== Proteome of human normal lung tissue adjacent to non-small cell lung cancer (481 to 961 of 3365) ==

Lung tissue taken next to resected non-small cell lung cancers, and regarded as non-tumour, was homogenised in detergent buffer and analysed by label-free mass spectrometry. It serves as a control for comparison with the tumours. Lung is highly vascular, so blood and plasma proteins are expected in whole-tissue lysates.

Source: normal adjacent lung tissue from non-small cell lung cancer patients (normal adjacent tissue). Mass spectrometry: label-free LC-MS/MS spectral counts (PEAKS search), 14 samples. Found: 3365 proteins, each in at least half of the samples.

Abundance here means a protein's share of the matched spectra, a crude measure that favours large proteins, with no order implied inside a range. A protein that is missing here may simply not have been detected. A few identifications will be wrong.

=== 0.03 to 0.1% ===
AARS1 (Alanine--tRNA ligase, cytoplasmic)
ABCA8 (ABC-type organic anion transporter ABCA8)
ACAA1 (3-ketoacyl-CoA thiolase, peroxisomal)
ACSL1 (Long-chain-fatty-acid--CoA ligase 1)
ADAM10 (Disintegrin and metalloproteinase domain-containing protein 10)
ADD3 (Gamma-adducin)
ADH5 (Alcohol dehydrogenase class-3)
ADK (Adenosine kinase)
AEBP1 (Adipocyte enhancer-binding protein 1)
AFDN (Afadin)
AFM (Afamin)
AGT (Angiotensinogen)
AHCY (Adenosylhomocysteinase)
AK2 (Adenylate kinase 2, mitochondrial)
ALAD (Delta-aminolevulinic acid dehydratase)
ALCAM (CD166 antigen)
ALDH3A2 (Aldehyde dehydrogenase family 3 member A2)
ALDH6A1 (Methylmalonate-semialdehyde/malonate-semialdehyde dehydrogenase [acylating], mitochondrial)
ALDH7A1 (Alpha-aminoadipic semialdehyde dehydrogenase)
ANKFY1 (Rabankyrin-5)
ANXA11 (Annexin A11)
AP1B1 (AP-1 complex subunit beta-1)
AP2A1 (AP-2 complex subunit alpha-1)
APEH (Acylamino-acid-releasing enzyme)
APEX1 (DNA repair nuclease/redox regulator APEX1)
APMAP (Adipocyte plasma membrane-associated protein)
APOE (Apolipoprotein E)
APPL1 (DCC-interacting protein 13-alpha)
APRT (Adenine phosphoribosyltransferase)
ARCN1 (Coatomer subunit delta)
ARHGDIA (Rho GDP-dissociation inhibitor 1)
ARRB1 (Beta-arrestin-1)
ASPH (Aspartyl/asparaginyl beta-hydroxylase)
ATP5PD (ATP synthase peripheral stalk subunit d, mitochondrial)
ATP6V1B2 (V-type proton ATPase subunit B, brain isoform)
C1S (Complement C1s subcomponent)
C6 (Complement component C6)
C8B (Complement component C8 beta chain)
CAPZB (F-actin-capping protein subunit beta)
CAV1 (Caveolin-1)
CCT6A (T-complex protein 1 subunit zeta)
CD109 (CD109 antigen)
CD163 (Scavenger receptor cysteine-rich type 1 protein M130)
CLIC3 (Chloride intracellular channel protein 3)
CPNE3 (Copine-3)
CRYZ (Quinone oxidoreductase)
CS (Citrate synthase, mitochondrial)
CSE1L (Exportin-2)
CTSB (Cathepsin B)
CTSH (Pro-cathepsin H)
CYB5A (Cytochrome b5)
CYB5R1 (NADH-cytochrome b5 reductase 1)
CYBB (NADPH oxidase 2)
DARS1 (Aspartate--tRNA ligase, cytoplasmic)
DCTN2 (Dynactin subunit 2)
DDAH1 (N(G),N(G)-dimethylarginine dimethylaminohydrolase 1)
DDAH2 (Putative hydrolase DDAH2)
DDOST (Dolichyl-diphosphooligosaccharide--protein glycosyltransferase 48 kDa subunit)
DDX17 (Probable ATP-dependent RNA helicase DDX17)
DDX3X (ATP-dependent RNA helicase DDX3X)
DDX6 (Probable ATP-dependent RNA helicase DDX6)
DHX15 (ATP-dependent RNA helicase DHX15)
DIAPH1 (Protein diaphanous homolog 1)
DLAT (Dihydrolipoyllysine-residue acetyltransferase component of pyruvate dehydrogenase complex, mitochondrial)
DNM1L (Dynamin-1-like protein)
DPP3 (Dipeptidyl peptidase 3)
DYNC1I2 (Cytoplasmic dynein 1 intermediate chain 2)
ECH1 (Delta(3,5)-Delta(2,4)-dienoyl-CoA isomerase, mitochondrial)
ECHS1 (Enoyl-CoA hydratase, mitochondrial)
EFTUD2 (116 kDa U5 small nuclear ribonucleoprotein component)
EIF3C (Eukaryotic translation initiation factor 3 subunit C)
EIF4G1 (Eukaryotic translation initiation factor 4 gamma 1)
EPB41 (Protein 4.1)
EPPK1 (Epiplakin)
ERO1A (ERO1-like protein alpha)
ERP29 (Endoplasmic reticulum resident protein 29)
ETFA (Electron transfer flavoprotein subunit alpha, mitochondrial)
ETFB (Electron transfer flavoprotein subunit beta)
FABP4 (Fatty acid-binding protein, adipocyte)
FLOT1 (Flotillin-1)
FSCN1 (Fascin)
FUBP1 (Far upstream element-binding protein 1)
GAA (Lysosomal alpha-glucosidase)
GLO1 (Lactoylglutathione lyase)
GLS (Glutaminase kidney isoform, mitochondrial)
GNAS (Guanine nucleotide-binding protein G(s) subunit alpha isoforms short)
GOT1 (Aspartate aminotransferase, cytoplasmic)
GOT2 (Aspartate aminotransferase, mitochondrial)
GPD2 (Glycerol-3-phosphate dehydrogenase, mitochondrial)
GPX1 (Glutathione peroxidase 1)
GRHPR (Glyoxylate reductase/hydroxypyruvate reductase)
GSTT1 (Glutathione S-transferase theta-1)
H2BC12/H2BC12L/H2BC5/… (Histone H2B type 1-K)
H4C1 (Histone H4)
HEXB (Beta-hexosaminidase subunit beta)
HK3 (Hexokinase-3)
HMGB1 (High mobility group protein B1)
HNRNPDL (Heterogeneous nuclear ribonucleoprotein D-like)
HNRNPH1 (Heterogeneous nuclear ribonucleoprotein H)
HNRNPM (Heterogeneous nuclear ribonucleoprotein M)
HNRNPR (Heterogeneous nuclear ribonucleoprotein R)
HRG (Histidine-rich glycoprotein)
HSD17B11 (Estradiol 17-beta-dehydrogenase 11)
HSD17B12 (Very-long-chain 3-oxoacyl-CoA reductase)
HSDL2 (Hydroxysteroid dehydrogenase-like protein 2)
HSPA12B (Heat shock 70 kDa protein 12B)
IARS1 (Isoleucine--tRNA ligase, cytoplasmic)
IARS2 (Isoleucine--tRNA ligase, mitochondrial)
ICAM1 (Intercellular adhesion molecule 1)
IGLC2/IGLC3 (Immunoglobulin lambda constant 2)
ILF2 (Interleukin enhancer-binding factor 2)
INF2 (Inverted formin-2)
IQGAP2 (Ras GTPase-activating-like protein IQGAP2)
ITGAM (Integrin alpha-M)
ITGB2 (Integrin beta-2)
KLC1 (Kinesin light chain 1)
LGALS3 (Galectin-3)
LGALS3BP (Galectin-3-binding protein)
LIMS1 (LIM and senescent cell antigen-like-containing domain protein 1)
LMCD1 (LIM and cysteine-rich domains protein 1)
LONP1 (Lon protease homolog, mitochondrial)
LRG1 (Leucine-rich alpha-2-glycoprotein)
LTBP2 (Latent-transforming growth factor beta-binding protein 2)
MAPK3 (Mitogen-activated protein kinase 3)
MATR3 (Matrin-3)
MFAP4 (Microfibril-associated glycoprotein 4)
MRC2 (C-type mannose receptor 2)
MTHFD1 (C-1-tetrahydrofolate synthase, cytoplasmic)
MYL12B/MYL12A (Myosin regulatory light chain 12B)
MYL6 (Myosin light polypeptide 6)
NAGK (N-acetyl-D-glucosamine kinase)
NANS (N-acetylneuraminate-9-phosphate synthase)
NAPRT (Nicotinate phosphoribosyltransferase)
NAPSA (Napsin-A)
NARS1 (Asparagine--tRNA ligase, cytoplasmic)
NCKAP1 (Nck-associated protein 1)
NIBAN1 (Protein Niban 1)
NIT2 (Omega-amidase NIT2)
NPM1 (Nucleophosmin)
NSF (Vesicle-fusing ATPase)
NSFL1C (NSFL1 cofactor p47)
OGN (Mimecan)
OLFML1 (Olfactomedin-like protein 1)
ORM1 (Alpha-1-acid glycoprotein 1)
OTUB1 (Ubiquitin thioesterase OTUB1)
PA2G4 (Proliferation-associated protein 2G4)
PABPC1 (Polyadenylate-binding protein 1)
PAFAH1B1 (Platelet-activating factor acetylhydrolase IB subunit beta)
PAK2 (Serine/threonine-protein kinase PAK 2)
PAPSS2 (Bifunctional 3'-phosphoadenosine 5'-phosphosulfate synthase 2)
PCK2 (Phosphoenolpyruvate carboxykinase [GTP], mitochondrial)
PDHB (Pyruvate dehydrogenase E1 component subunit beta, mitochondrial)
PDLIM5 (PDZ and LIM domain protein 5)
PDLIM7 (PDZ and LIM domain protein 7)
PDXK (Pyridoxal kinase)
PEPD (Xaa-Pro dipeptidase)
PGLS (6-phosphogluconolactonase)
PLXNB2 (Plexin-B2)
PON2 (Serum paraoxonase/arylesterase 2)
POR (NADPH--cytochrome P450 reductase)
PPA2 (Inorganic pyrophosphatase 2, mitochondrial)
PPM1F (Protein phosphatase 1F)
PPP1R7 (Protein phosphatase 1 regulatory subunit 7)
PPP2CB (Serine/threonine-protein phosphatase 2A catalytic subunit beta isoform)
PRDX3 (Thioredoxin-dependent peroxide reductase, mitochondrial)
PRDX4 (Peroxiredoxin-4)
PREP (Prolyl endopeptidase)
PRKACA (cAMP-dependent protein kinase catalytic subunit alpha)
PRKCSH (Glucosidase 2 subunit beta)
PRPF19 (Pre-mRNA-processing factor 19)
PRX (Periaxin)
PSMA2 (Proteasome subunit alpha type-2)
PSMA4 (Proteasome subunit alpha type-4)
PSMA5 (Proteasome subunit alpha type-5)
PSMA6 (Proteasome subunit alpha type-6)
PSMA7 (Proteasome subunit alpha type-7)
PSMC2 (26S proteasome regulatory subunit 7)
PSMC4 (26S proteasome regulatory subunit 6B)
PSMD11 (26S proteasome non-ATPase regulatory subunit 11)
PSMD13 (26S proteasome non-ATPase regulatory subunit 13)
PSMD3 (26S proteasome non-ATPase regulatory subunit 3)
PTK7 (Inactive tyrosine-protein kinase 7)
PTPA (Serine/threonine-protein phosphatase 2A activator)
PTPN6 (Tyrosine-protein phosphatase non-receptor type 6)
RAB14 (Ras-related protein Rab-14)
RAB1B (Ras-related protein Rab-1B)
RAB5C (Ras-related protein Rab-5C)
RANBP2 (E3 SUMO-protein ligase RanBP2)
RAP1A (Ras-related protein Rap-1A)
RARS1 (Arginine--tRNA ligase, cytoplasmic)
RECQL (ATP-dependent DNA helicase Q1)
RFTN1 (Raftlin)
RO60 (RNA-binding protein RO60)
RPLP2 (Large ribosomal subunit protein P2)
RPS6KA3 (Ribosomal protein S6 kinase alpha-3)
RSU1 (Ras suppressor protein 1)
RTCB (RNA-splicing ligase RtcB homolog)
RUVBL1 (RuvB-like 1)
S100A10 (Protein S100-A10)
SCARB2 (Lysosome membrane protein 2)
SEC24C (Protein transport protein Sec24C)
SEC31A (Protein transport protein Sec31A)
SERPINB9 (Serpin B9)
SERPIND1 (Heparin cofactor 2)
SERPINF2 (Alpha-2-antiplasmin)
SERPINH1 (Serpin H1)
SET (Protein SET)
SFXN3 (Sideroflexin-3)
SLC25A24 (Mitochondrial adenyl nucleotide antiporter SLC25A24)
SLC25A3 (Solute carrier family 25 member 3)
SLC25A4 (ADP/ATP translocase 1)
SLC25A5 (ADP/ATP translocase 2)
SNTB1 (Beta-1-syntrophin)
SNTB2 (Beta-2-syntrophin)
SNX2 (Sorting nexin-2)
STXBP2 (Syntaxin-binding protein 2)
SULT1A3/SULT1A4 (Sulfotransferase 1A3)
SUN2 (SUN domain-containing protein 2)
SYNE1 (Nesprin-1)
TGFB1I1 (Transforming growth factor beta-1-induced transcript 1 protein)
THBS1 (Thrombospondin-1)
TJP2 (Tight junction protein 2)
TLN2 (Talin-2)
TMPO (Lamina-associated polypeptide 2, isoforms beta/gamma)
TNPO1 (Transportin-1)
TNS3 (Tensin-3)
TPP1 (Tripeptidyl-peptidase 1)
TPR (Nucleoprotein TPR)
TPT1 (Translationally-controlled tumor protein)
TWF2 (Twinfilin-2)
TXNDC5 (Thioredoxin domain-containing protein 5)
TXNRD1 (Thioredoxin reductase 1, cytoplasmic)
UBR4 (E3 ubiquitin-protein ligase UBR4)
UGDH (UDP-glucose 6-dehydrogenase)
UPF1 (Regulator of nonsense transcripts 1)
USO1 (General vesicular transport factor p115)
USP9X (Ubiquitin carboxyl-terminal hydrolase 9X)
VASP (Vasodilator-stimulated phosphoprotein)
VCAN (Versican core protein)
VTN (Vitronectin)
VWA5A (von Willebrand factor A domain-containing protein 5A)
YWHAG (14-3-3 protein gamma)
YWHAQ (14-3-3 protein theta)

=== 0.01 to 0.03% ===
ABHD14B (Putative protein-lysine deacylase ABHD14B)
ACADM (Medium-chain specific acyl-CoA dehydrogenase, mitochondrial)
ACADS (Short-chain specific acyl-CoA dehydrogenase, mitochondrial)
ACAT2 (Acetyl-CoA acetyltransferase, cytosolic)
ACOT9 (Acyl-coenzyme A thioesterase 9, mitochondrial)
ACSL4 (Long-chain-fatty-acid--CoA ligase 4)
ADAR (Double-stranded RNA-specific adenosine deaminase)
AHCYL1 (S-adenosylhomocysteine hydrolase-like protein 1)
AIFM1 (Apoptosis-inducing factor 1, mitochondrial)
AIMP1 (Aminoacyl tRNA synthase complex-interacting multifunctional protein 1)
AK3 (GTP:AMP phosphotransferase AK3, mitochondrial)
AKR1C3 (Aldo-keto reductase family 1 member C3)
AKR7A2 (Aflatoxin B1 aldehyde reductase member 2)
ALDH1B1 (Aldehyde dehydrogenase X, mitochondrial)
ALDOC (Fructose-bisphosphate aldolase C)
ALOX5 (Polyunsaturated fatty acid 5-lipoxygenase)
ANP32A (Acidic leucine-rich nuclear phosphoprotein 32 family member A)
ANXA7 (Annexin A7)
AP2M1 (AP-2 complex subunit mu)
ARPC4 (Actin-related protein 2/3 complex subunit 4)
ARPC5 (Actin-related protein 2/3 complex subunit 5)
ATP5PO (ATP synthase peripheral stalk subunit OSCP, mitochondrial)
BCAT2 (Branched-chain-amino-acid aminotransferase, mitochondrial)
BIN1 (Myc box-dependent-interacting protein 1)
BLVRA (Biliverdin reductase A)
BPGM (Bisphosphoglycerate mutase)
C11orf54 (Ester hydrolase C11orf54)
C1QBP (Complement component 1 Q subcomponent-binding protein, mitochondrial)
C2 (Complement C2)
C8A (Complement component C8 alpha chain)
CAMK2D (Calcium/calmodulin-dependent protein kinase type II subunit delta)
CCAR2 (Cell cycle and apoptosis regulator protein 2)
CD14 (Monocyte differentiation antigen CD14)
CD93 (Complement component C1q receptor)
CHD4 (Chromodomain-helicase-DNA-binding protein 4)
CNN2 (Calponin-2)
CNN3 (Calponin-3)
COL18A1 (Collagen alpha-1(XVIII) chain)
COPS4 (COP9 signalosome complex subunit 4)
CORO7 (Coronin-7)
CPT2 (Carnitine O-palmitoyltransferase 2, mitochondrial)
CRK (Adapter molecule crk)
CRKL (Crk-like protein)
CRYAB (Alpha-crystallin B chain)
CSDE1 (Cold shock domain-containing protein E1)
CSPG4 (Chondroitin sulfate proteoglycan 4)
CTTN (Src substrate cortactin)
CYCS (Cytochrome c)
CYRIB (CYFIP-related Rac1 interactor B)
DBNL (Drebrin-like protein)
DCPS (m7GpppX diphosphatase)
DECR1 (2,4-dienoyl-CoA reductase [(3E)-enoyl-CoA-producing], mitochondrial)
DHRS7 (Dehydrogenase/reductase SDR family member 7)
DLD (Dihydrolipoyl dehydrogenase, mitochondrial)
DLST (Dihydrolipoyllysine-residue succinyltransferase component of 2-oxoglutarate dehydrogenase complex, mitochondrial)
DNAJC13 (DnaJ homolog subfamily C member 13)
DST (Dystonin)
DSTN (Destrin)
DYNC1LI2 (Cytoplasmic dynein 1 light intermediate chain 2)
EEF1B2 (Elongation factor 1-beta)
EIF2S1 (Eukaryotic translation initiation factor 2 subunit 1)
EIF2S3 (Eukaryotic translation initiation factor 2 subunit 3)
EIF3B (Eukaryotic translation initiation factor 3 subunit B)
EIF3D (Eukaryotic translation initiation factor 3 subunit D)
EIF3L (Eukaryotic translation initiation factor 3 subunit L)
EIF4A3 (Eukaryotic initiation factor 4A-III)
EML4 (Echinoderm microtubule-associated protein-like 4)
ENO2 (Gamma-enolase)
EPB41L3 (Band 4.1-like protein 3)
EPS15 (Epidermal growth factor receptor substrate 15)
EPS15L1 (Epidermal growth factor receptor substrate 15-like 1)
ERLIN2 (Erlin-2)
ERP44 (Endoplasmic reticulum resident protein 44)
ESYT2 (Extended synaptotagmin-2)
ETF1 (Eukaryotic peptide chain release factor subunit 1)
F9 (Coagulation factor IX)
FAM120A (Constitutive coactivator of PPAR-gamma-like protein 1)
FARP1 (FERM, ARHGEF and pleckstrin domain-containing protein 1)
FARSB (Phenylalanine--tRNA ligase beta subunit)
FBLN5 (Fibulin-5)
FKBP4 (Peptidyl-prolyl cis-trans isomerase FKBP4)
FLOT2 (Flotillin-2)
FTH1 (Ferritin heavy chain)
FTL (Ferritin light chain)
GARS1 (Glycine--tRNA ligase)
GART (Trifunctional purine biosynthetic protein adenosine-3)
GATD3 (Glutamine amidotransferase-like class 1 domain-containing protein 3, mitochondrial)
GBE1 (1,4-alpha-glucan-branching enzyme)
GCLC (Glutamate--cysteine ligase catalytic subunit)
GLG1 (Golgi apparatus protein 1)
GLOD4 (Glyoxalase domain-containing protein 4)
GNA11 (Guanine nucleotide-binding protein subunit alpha-11)
GNAQ (Guanine nucleotide-binding protein G(q) subunit alpha)
GNB1 (Guanine nucleotide-binding protein G(I)/G(S)/G(T) subunit beta-1)
GNPDA1 (Glucosamine-6-phosphate deaminase 1)
GPD1 (Glycerol-3-phosphate dehydrogenase [NAD(+)], cytoplasmic)
GPD1L (Glycerol-3-phosphate dehydrogenase 1-like protein)
GSTK1 (Glutathione S-transferase kappa 1)
GSTM3 (Glutathione S-transferase Mu 3)
GTF2I (General transcription factor II-I)
GUSB (Beta-glucuronidase)
H2AC4/H2AC11/H2AC7/… (Histone H2A type 1-B/E)
H6PD (GDH/6PGL endoplasmic bifunctional protein)
HADH (Hydroxyacyl-coenzyme A dehydrogenase, mitochondrial)
HLA-DPB1 (HLA class II histocompatibility antigen, DP beta 1 chain)
HNRNPC (Heterogeneous nuclear ribonucleoproteins C1/C2)
HNRNPF (Heterogeneous nuclear ribonucleoprotein F)
HNRNPUL1 (Heterogeneous nuclear ribonucleoprotein U-like protein 1)
HPCAL1 (Hippocalcin-like protein 1)
HPRT1 (Hypoxanthine-guanine phosphoribosyltransferase)
HSPB6 (Heat shock protein beta-6)
HSPH1 (Heat shock protein 105 kDa)
IFI16 (Gamma-interferon-inducible protein 16)
IFIT3 (Interferon-induced protein with tetratricopeptide repeats 3)
IGF2R (Cation-independent mannose-6-phosphate receptor)
IGHG2 (Immunoglobulin heavy constant gamma 2)
IMPDH2 (Inosine-5'-monophosphate dehydrogenase 2)
ITGA3 (Integrin alpha-3)
ITGAV (Integrin alpha-V)
ITPR3 (Inositol 1,4,5-trisphosphate-gated calcium channel ITPR3)
JUP (Junction plakoglobin)
KARS1 (Lysine--tRNA ligase)
KLKB1 (Plasma kallikrein)
LAMA4 (Laminin subunit alpha-4)
LAMB2 (Laminin subunit beta-2)
LAMP1 (Lysosome-associated membrane glycoprotein 1)
LANCL1 (Glutathione S-transferase LANCL1)
LARS1 (Leucine--tRNA ligase, cytoplasmic)
LMAN2 (Vesicular integral-membrane protein VIP36)
LRRFIP1 (Leucine-rich repeat flightless-interacting protein 1)
MACROH2A1 (Core histone macro-H2A.1)
MAP1S (Microtubule-associated protein 1S)
MARCKS (Myristoylated alanine-rich C-kinase substrate)
MARS1 (Methionine--tRNA ligase, cytoplasmic)
ME2 (NAD-dependent malic enzyme, mitochondrial)
MGST3 (Glutathione S-transferase 3, mitochondrial)
MME (Neprilysin)
MOGS (Mannosyl-oligosaccharide glucosidase)
MPST (3-mercaptopyruvate sulfurtransferase)
MTCH2 (Mitochondrial carrier homolog 2)
MYO1B (Unconventional myosin-Ib)
NAE1 (NEDD8-activating enzyme E1 regulatory subunit)
NAXD (ATP-dependent (S)-NAD(P)H-hydrate dehydratase)
NCEH1 (Neutral cholesterol ester hydrolase 1)
NID1 (Nidogen-1)
NIPSNAP3A (Protein NipSnap homolog 3A)
NONO (Non-POU domain-containing octamer-binding protein)
NPC2 (NPC intracellular cholesterol transporter 2)
NRP1 (Neuropilin-1)
NT5E (5'-nucleotidase)
NUDT21 (Cleavage and polyadenylation specificity factor subunit 5)
OLA1 (Obg-like ATPase 1)
OLFML3 (Olfactomedin-like protein 3)
ORM2 (Alpha-1-acid glycoprotein 2)
PACSIN2 (Protein kinase C and casein kinase substrate in neurons protein 2)
PAICS (Bifunctional phosphoribosylaminoimidazole carboxylase/phosphoribosylaminoimidazole succinocarboxamide synthetase)
PARVA (Alpha-parvin)
PFAS (Phosphoribosylformylglycinamidine synthase)
PFKM (ATP-dependent 6-phosphofructokinase, muscle type)
PGLYRP2 (N-acetylmuramoyl-L-alanine amidase)
PGRMC1 (Membrane-associated progesterone receptor component 1)
PGRMC2 (Membrane-associated progesterone receptor component 2)
PHGDH (D-3-phosphoglycerate dehydrogenase)
PITPNB (Phosphatidylinositol transfer protein beta isoform)
PML (Protein PML)
PON1 (Serum paraoxonase/arylesterase 1)
POSTN (Periostin)
PPP1CA (Serine/threonine-protein phosphatase PP1-alpha catalytic subunit)
PPP1CB (Serine/threonine-protein phosphatase PP1-beta catalytic subunit)
PPT1 (Palmitoyl-protein thioesterase 1)
PROS1 (Vitamin K-dependent protein S)
PSMB1 (Proteasome subunit beta type-1)
PSMC1 (26S proteasome regulatory subunit 4)
PSMC5 (26S proteasome regulatory subunit 8)
PSMC6 (26S proteasome regulatory subunit 10B)
PSMD12 (26S proteasome non-ATPase regulatory subunit 12)
PSMD5 (26S proteasome non-ATPase regulatory subunit 5)
PSMD6 (26S proteasome non-ATPase regulatory subunit 6)
PTPN23 (Tyrosine-protein phosphatase non-receptor type 23)
PZP (Pregnancy zone protein)
QARS1 (Glutamine--tRNA ligase)
RAB2A (Ras-related protein Rab-2A)
RAD23B (UV excision repair protein RAD23 homolog B)
RASIP1 (Ras-interacting protein 1)
RBBP7 (Histone-binding protein RBBP7)
RDX (Radixin)
RPL4 (Large ribosomal subunit protein uL4)
RPL5 (Large ribosomal subunit protein uL18)
RPS3A (Small ribosomal subunit protein eS1)
RPS4X (Small ribosomal subunit protein eS4, X isoform)
RPS5 (Small ribosomal subunit protein uS7)
RTRAF (RNA transcription, translation and transport factor protein)
RUVBL2 (RuvB-like 2)
S100A11 (Protein S100-A11)
SACM1L (Phosphatidylinositol-3-phosphatase SAC1)
SAFB (Scaffold attachment factor B1)
SAR1A (Small COPII coat GTPase SAR1A)
SARS1 (Serine--tRNA ligase, cytoplasmic)
SCFD1 (Sec1 family domain-containing protein 1)
SCP2 (Sterol carrier protein 2)
SEC23A (Protein transport protein Sec23A)
SERPINA6 (Corticosteroid-binding globulin)
SERPINF1 (Pigment epithelium-derived factor)
SFPQ (Splicing factor, proline- and glutamine-rich)
SH3BGRL (Adapter SH3BGRL)
SLC25A11 (Mitochondrial 2-oxoglutarate/malate carrier protein)
SLC2A1 (Solute carrier family 2, facilitated glucose transporter member 1)
SLK (STE20-like serine/threonine-protein kinase)
SNX1 (Sorting nexin-1)
SNX5 (Sorting nexin-5)
SORBS1 (Sorbin and SH3 domain-containing protein 1)
SORBS3 (Vinexin)
SPON1 (Spondin-1)
SRSF1 (Serine/arginine-rich splicing factor 1)
STK24 (Serine/threonine-protein kinase 24)
SUCLG2 (Succinate--CoA ligase [GDP-forming] subunit beta, mitochondrial)
SULT1A1 (Sulfotransferase 1A1)
SYNM (Synemin)
TARS1 (Threonine--tRNA ligase 1, cytoplasmic)
TFRC (Transferrin receptor protein 1)
TGFBI (Transforming growth factor-beta-induced protein ig-h3)
TKFC (Triokinase/FMN cyclase)
TM9SF2 (Transmembrane 9 superfamily member 2)
TMED7 (Transmembrane emp24 domain-containing protein 7)
TNS2 (Tensin-2)
TPD52L2 (Tumor protein D54)
TRIM25 (E3 ubiquitin/ISG15 ligase TRIM25)
UACA (Uveal autoantigen with coiled-coil domains and ankyrin repeats)
UBA2 (SUMO-activating enzyme subunit 2)
UBA6 (Ubiquitin-like modifier-activating enzyme 6)
UBE2N (Ubiquitin-conjugating enzyme E2 N)
UFL1 (E3 UFM1-protein ligase 1)
USP7 (Ubiquitin carboxyl-terminal hydrolase 7)
VDAC3 (Non-selective voltage-gated ion channel VDAC3)
VPS26A (Vacuolar protein sorting-associated protein 26A)
VPS29 (Vacuolar protein sorting-associated protein 29)
YARS1 (Tyrosine--tRNA ligase, cytoplasmic)
YWHAH (14-3-3 protein eta)